## Cricetulus griseus I79_015549 (60S ribosomal protein L7)

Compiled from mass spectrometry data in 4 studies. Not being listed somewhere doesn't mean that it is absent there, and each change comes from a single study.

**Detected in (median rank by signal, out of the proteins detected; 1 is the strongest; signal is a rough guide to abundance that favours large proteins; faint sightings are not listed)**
- CHO-K1 cells; #860 of 4400 (3 studies, 390 to 2300)
- CHO-K1GS cells; #1900 of 4700 (1 study)

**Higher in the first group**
- late death phase vs logarithmic phase, in CHO-K1 suspension cells from bioreactor cultures: 9.4-fold (n=2)